## IQGAP1 knockout versus parental human MKN45 gastric cancer cells

IQGAP1 was knocked out in MKN45 gastric adenocarcinoma cells, and whole-cell proteomes were compared with those of the parental line. IQGAP1 is a cytoskeletal scaffold protein that binds actin, calmodulin and Rho GTPases. The study proposes that it also regulates alternative splicing of the mitochondrial complex I subunit NDUFS4.

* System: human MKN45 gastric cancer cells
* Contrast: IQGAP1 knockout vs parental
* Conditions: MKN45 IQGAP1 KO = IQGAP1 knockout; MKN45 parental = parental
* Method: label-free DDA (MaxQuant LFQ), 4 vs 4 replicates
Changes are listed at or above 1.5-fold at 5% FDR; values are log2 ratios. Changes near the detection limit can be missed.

Of 2309 proteins compared, 1 was higher and 2 lower in “MKN45 IQGAP1 KO” than in “MKN45 parental”.

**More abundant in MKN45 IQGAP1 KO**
gene name,name,log2 ratio,same direction in,q
EHD2,EH domain-containing protein 2,+2.9,4/4,0.02

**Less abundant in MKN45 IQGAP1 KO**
gene,protein,log2 ratio,same direction in,q
IQGAP1,Ras GTPase-activating-like protein IQGAP1,-4.8,4/4,0.004
PTGS2,Prostaglandin G/H synthase 2,-1.4,4/4,0.02

The strong loss of IQGAP1 confirms the knockout, and few other proteins pass the test. Higher EH domain-containing protein 2 and lower prostaglandin G/H synthase 2 (COX-2) are the other differences that do. Because the knockout is a derived line, these two could also reflect clonal variation.